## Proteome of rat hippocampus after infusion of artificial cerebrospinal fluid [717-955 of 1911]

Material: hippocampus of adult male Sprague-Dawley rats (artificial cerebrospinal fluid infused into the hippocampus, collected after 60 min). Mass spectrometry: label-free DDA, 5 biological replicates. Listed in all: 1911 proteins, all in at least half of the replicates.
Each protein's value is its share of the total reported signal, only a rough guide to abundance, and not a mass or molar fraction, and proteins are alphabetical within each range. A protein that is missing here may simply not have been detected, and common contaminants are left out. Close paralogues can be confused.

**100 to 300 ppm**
Gene,Protein name
Abr,Active breakpoint cluster region-related protein
Ank3,Ankyrin-3
Arfgap1,ADP-ribosylation factor GTPase activating protein 1 heart isoform
Atad3a,ATPase family AAA domain-containing protein 3A
Atp6v1g1,V-type proton ATPase subunit G
Blvrb,Biliverdin reductase B
C2cd2l,C2CD2-like
Cadm1,Cell adhesion molecule 1
Camk2g,Calcium/calmodulin-dependent protein kinase type II subunit gamma
Cdc42bpb,Serine/threonine-protein kinase MRCK beta
Clk2,Secretory carrier-associated membrane protein
Clu,Clusterin
Cpne4,Copine 4
Ctnna2,Catenin alpha 2
D3ZHU9,Uncharacterized protein
D3ZX87,Uncharacterized protein
Ddx1,ATP-dependent RNA helicase DDX1
Dmtn,Dematin actin-binding protein
Dnpep,Aspartyl aminopeptidase
Dpp3,Dipeptidyl peptidase 3
Dpp6,A-type potassium channel modulatory protein DPP6
Dtd1,D-aminoacyl-tRNA deacylase
Dync1i1,Cytoplasmic dynein 1 intermediate chain 1
Epha4,Eph receptor A4
Erc2,ERC protein 2
Esd,S-formylglutathione hydrolase
Etfa,"Electron transfer flavoprotein subunit alpha, mitochondrial"
Flot2,Flotillin-2
Flt3lg,Ribosomal protein L13A
Gnai1,Guanine nucleotide-binding protein G(i) subunit alpha-1
Gng2,Guanine nucleotide-binding protein subunit gamma
Gpm6b,Neuronal membrane glycoprotein M6-b
Grb2,Growth factor receptor-bound protein 2
H1-5,Histone H1.5
H2afv,Histone H2A
Hadhb,"Trifunctional enzyme subunit beta, mitochondrial"
Hagh,Hydroxyacyl glutathione hydrolase
Hebp1,Hebp1 protein
Hectd3,HECT domain E3 ubiquitin protein ligase 3
Hmgb1,High mobility group protein B1
Idh1,Isocitrate dehydrogenase [NADP] cytoplasmic
Idh2,"Isocitrate dehydrogenase [NADP], mitochondrial"
Idh3g,Isocitrate dehydrogenase
Itpa,Inosine triphosphate pyrophosphatase
Kif2a,Kinesin-like protein
LOC100362987,Ribosomal protein S27-like
LOC100363452,40S ribosomal protein S8
LOC299282,Serine protease inhibitor A3N
Lxn,Latexin
Map1lc3a,Microtubule-associated protein 1 light chain 3 alpha
Mapk3,Mitogen-activated protein kinase 3
Mapre1,Microtubule-associated protein RP/EB family member 1
Mink1,Misshapen-like kinase 1
Nae1,NEDD8-activating enzyme E1 regulatory subunit
Nap1l4,Nucleosome assembly protein 1-like 4
Nedd8,
Nfasc,Neurofascin
Pabpc1,Polyadenylate-binding protein 1
Pde2a,Phosphodiesterase
Pgls,6-phosphogluconolactonase
Pip5k1c,Phosphatidylinositol 4-phosphate 5-kinase type-1 gamma
Plxna4,Plexin A4
Ppib,Peptidyl-prolyl cis-trans isomerase B
Prkar2b,cAMP-dependent protein kinase type II-beta regulatory subunit
Prkcsh,Protein kinase C substrate 80K-H
Prnp,Major prion protein
Psma7,Proteasome subunit alpha type
Psmb7,Proteasome subunit beta type-7
Rab3c,Ras-related protein Rab-3C
Rala,Ras-related protein Ral-A
Rhog,Ras homolog family member G
Rims1,Regulating synaptic membrane exocytosis protein 1
Rnpep,Aminopeptidase B
Rpl19,Large ribosomal subunit protein eL19
Rpl3,Large ribosomal subunit protein uL3
Rpl4,60S ribosomal protein L4
Rpl5,Large ribosomal subunit protein uL18
Rplp0,Large ribosomal subunit protein uL10
Rps25,Small ribosomal subunit protein eS25
Rtn3,Reticulon-3
Scn2b,Sodium channel regulatory subunit beta-2
Shank1,SH3 and multiple ankyrin repeat domains protein 1
Slc12a2,Solute carrier family 12 member 2
Snph,Syntaphilin
Srsf2,Serine/arginine-rich splicing factor 2
Syngr1,Synaptogyrin-1
Tbc1d10b,"TBC1 domain family, member 10b"
Txnl1,Thioredoxin-like protein 1
Vamp1,Vesicle-associated membrane protein 1
Wars1,"Tryptophan--tRNA ligase, cytoplasmic"
Ykt6,Synaptobrevin homolog YKT6

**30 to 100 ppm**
Gene name,Description
A1m,Alpha-1-macroglobulin
Abi1,Abi1 protein
Acot7,Cytosolic acyl coenzyme A thioester hydrolase
Acot9,Acyl-CoA thioesterase 9
Acsbg1,Long-chain-fatty-acid--CoA ligase ACSBG1
Actr3b,Actin-related protein 3B
Adcy9,Adenylate cyclase 9
Adsl,Adenylosuccinate lyase
Afdn,Afadin
Afg3l2,AFG3-like matrix AAA peptidase subunit 2
Ahcyl1,S-adenosylhomocysteine hydrolase-like protein 1
Ahsg,Alpha-2-HS-glycoprotein
Aldh2,"Aldehyde dehydrogenase, mitochondrial"
Aldh4a1,Taste receptor type 1 member 2
Anks1b,Ankyrin repeat and sterile alpha motif domain-containing protein 1B
Anp32a,Acidic leucine-rich nuclear phosphoprotein 32 family member A
Anxa5,Annexin A5
Apoo,MICOS complex subunit
Arhgef2,Rho guanine nucleotide exchange factor 2
Arl8a,ADP-ribosylation factor-like GTPase 8A
Arl8b,ADP-ribosylation factor-like protein 8B
Atp6v1f,V-type proton ATPase subunit F
Bdh1,"3-hydroxybutyrate dehydrogenase, type 1, isoform CRA_a"
Cadm4,Cell adhesion molecule 4
Cdh13,Cadherin 13
Cds2,Phosphatidate cytidylyltransferase
Cdv3,Protein CDV3 homolog
Chchd6,MICOS complex subunit Mic25
Chgb,Secretogranin-1
Chmp4b,Uncharacterized protein
Chmp5,Charged multivesicular body protein 5
Clic4,Chloride intracellular channel protein
Crip2,Cysteine-rich protein 2
Csnk2b,Casein kinase II subunit beta
Cspg5,Chondroitin sulfate proteoglycan 5
Ddx5,DEAD (Asp-Glu-Ala-Asp) box polypeptide 5
Dnaja1,DnaJ homolog subfamily A member 1
Eef1b2,Elongation factor 1-beta
Eprs,Glutamyl-prolyl-tRNA synthetase
Etfb,Electron transfer flavoprotein subunit beta
Ezr,Ezrin
Farp1,"FERM, ARHGEF and pleckstrin domain-containing protein 1"
Fth1,Ferritin heavy chain
Fus,FUS RNA-binding protein
Fxyd6,FXYD domain-containing ion transport regulator 6
G3bp2,G3BP stress granule assembly factor 2
Gad1,Glutamate decarboxylase 1
Gdap1,Ganglioside-induced differentiation-associated-protein 1
Gnai2,Guanine nucleotide-binding protein G(i) subunit alpha-2
Gnas,Guanine nucleotide-binding protein G(s) subunit alpha isoforms short
Gpd1l,Glycerol-3-phosphate dehydrogenase
Gsk3a,Glycogen synthase kinase-3 alpha
Gsk3b,"Glycogen synthase kinase 3 beta, isoform CRA_b"
Gsto1,Glutathione S-transferase omega-1
Hras,GTPase HRas
Hsd17b10,3-hydroxyacyl-CoA dehydrogenase type-2
Jpt1,Jupiter microtubule associated homolog 1
Kif1a,Kinesin-like protein KIF1A
Lmnb1,Lamin-B1
LOC100360846,Proteasome subunit beta
LOC100912618,Ubiquitin-conjugating enzyme E2 V1
LOC102556337,Mitochondrial fission factor-like
LOC314140,Ribose-phosphate pyrophosphokinase I -like
Lta4h,Leukotriene A-4 hydrolase
Lypla2,Acyl-protein thioesterase 2
Macroh2a1,Core histone macro-H2A.1
Madd,MAP kinase-activating death domain protein
Maob,Amine oxidase [flavin-containing] B
Map2k4,Mitogen-activated protein kinase kinase 4
Map7d1,MAP7 domain-containing 1
Mapk8ip3,C-Jun-amino-terminal kinase-interacting protein 3
Mat2a,S-adenosylmethionine synthase
Mrpl12,Mitochondrial ribosomal protein L12
Mrps36,Mitochondrial ribosomal protein S36
Ncl,Nucleolin
Ncs1,Neuronal calcium sensor 1
Ndufb5,"NADH dehydrogenase (Ubiquinone) 1 beta subcomplex, 5 (Predicted), isoform CRA_b"
Ndufb7,"NADH dehydrogenase (Ubiquinone) 1 beta subcomplex, 7 (Predicted)"
Ndufv3,"NADH dehydrogenase (Ubiquinone) flavoprotein 3-like, isoform CRA_a"
Ola1,Obg-like ATPase 1
Opalin,Oligodendrocytic myelin paranodal and inner loop protein
Pa2g4,Proliferation-associated protein 2G4
Pck2,Phosphoenolpyruvate carboxykinase 2 (mitochondrial)
Pdcd5,Programmed cell death 5
Pfkl,"ATP-dependent 6-phosphofructokinase, liver type"
Phpt1,Phosphohistidine phosphatase 1
Phyhipl,Phytanoyl-CoA hydroxylase-interacting protein-like
Pip4k2b,Phosphatidylinositol 5-phosphate 4-kinase type-2 beta
Pls3,"Plastin 3 (T-isoform), isoform CRA_a"
Por,NADPH--cytochrome P450 reductase
Ppp1r7,Protein phosphatase 1 regulatory subunit 7
Ppp2r5e,Serine/threonine-protein phosphatase 2A 56 kDa regulatory subunit
Ppp5c,Serine/threonine-protein phosphatase 5
Prrt1,Proline-rich transmembrane protein 1
Prrt3,Proline-rich transmembrane protein 3
Psma5,Proteasome subunit alpha type-5
Psmc2,26S proteasome regulatory subunit 7
Psmc3,26S proteasome regulatory subunit 6A
Psmd4,Antisecretory factor
Ptges3,Prostaglandin E synthase 3
Ptpa,Serine/threonine-protein phosphatase 2A activator
Ptpn11,Tyrosine-protein phosphatase non-receptor type 11
Rab5b,"RAB5B, member RAS oncogene family"
Rab5c,"RAB5C, member RAS oncogene family"
Rab6a,"RCG39700, isoform CRA_d"
Rab8b,Ras-related protein Rab-8B
Rapgef2,Rap guanine nucleotide exchange factor 2
RGD1304884,Similar to RIKEN cDNA 6430548M08
Rpl11,Large ribosomal subunit protein uL5
Rpl17,60S ribosomal protein L17
Rpl18,60S ribosomal protein L18
Rpl27,Large ribosomal subunit protein eL27
Rpl8l1,Ribosomal_L2_C domain-containing protein
Rpn1,Dolichyl-diphosphooligosaccharide--protein glycosyltransferase subunit 1
Rps5,40S ribosomal protein S5
Rps9,Small ribosomal subunit protein uS4
Rtcb,RNA-splicing ligase RtcB homolog
S100a13,S100 calcium-binding protein A13
Sar1a,Inorganic pyrophosphatase 1
Sbf1,SET-binding factor 1
Scn2a,Sodium channel protein type 2 subunit alpha
Sgta,Small glutamine-rich tetratricopeptide repeat-containing protein alpha
Sh3gl1,Endophilin-A2
Shank2,SH3 and multiple ankyrin repeat domains protein 2
Slc4a10,Sodium-driven chloride bicarbonate exchanger
Snd1,Staphylococcal nuclease domain-containing protein 1
Snx1,Sorting nexin-1
Snx3,Sorting nexin-3
Sri,LOC683667 protein
Srsf1,"RCG34610, isoform CRA_c"
Stmn3,Stathmin
Strap,Serine-threonine kinase receptor-associated protein
Stx7,Syntaxin-7
Stxbp5,Syntaxin-binding protein 5
Sub1,Activated RNA polymerase II transcriptional coactivator p15
Synpr,Synaptoporin
Them4,Acyl-coenzyme A thioesterase THEM4
Tnc,Tenascin C
Tpd52l2,Tumor protein D54
Tpp2,Tripeptidyl-peptidase 2
Tsc22d1,TSC22 domain family protein 1
Ttr,Transthyretin
Ubap2l,"RCG62582, isoform CRA_b"
Ube2m,Ubiquitin-conjugating enzyme E2M
Vat1,Synaptic vesicle membrane protein VAT-1 homolog
Vcl,Vinculin
Wasl,Neural Wiskott-Aldrich syndrome protein
Zwint,Outer kinetochore KNL1 complex subunit ZWINT